Title: PIP4K (Phosphatidylinositol 5-phosphate 4-kinase, isoform A), Drosophila melanogaster [Q8SXX1]

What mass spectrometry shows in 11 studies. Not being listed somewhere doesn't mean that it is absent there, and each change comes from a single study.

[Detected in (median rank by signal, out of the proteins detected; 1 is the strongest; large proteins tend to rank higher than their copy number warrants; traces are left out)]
- head [#670 of 5300 (3 studies, 650 to 860)]
- larva [#1600 of 5100 (2 studies, 800 to 2400)]
- prepupa [#2500 of 6900 (1 study)]
- midgut [#1500 of 2400 (1 study)]
- testis [#2300 of 5700 (1 study)]
- S2R+ cells [#2500 of 4200 (1 study)]

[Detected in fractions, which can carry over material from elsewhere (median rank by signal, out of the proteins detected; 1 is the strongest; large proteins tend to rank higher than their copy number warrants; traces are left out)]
- brain, mitochondria [#590 of 2000 (1 study)]

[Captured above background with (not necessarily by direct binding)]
- Hrp48-GFP pull-down vs GFP alone, in anti-GFP pull-downs from ovaries of transgenic Drosophila melanogaster flies: quantified only in Hrp48 (n=3)
- H2A.Z-FlagHA pull-down vs control pull-down, in anti-FLAG pull-downs from Drosophila melanogaster ovaries: quantified only in H2A.Z bait (n=3)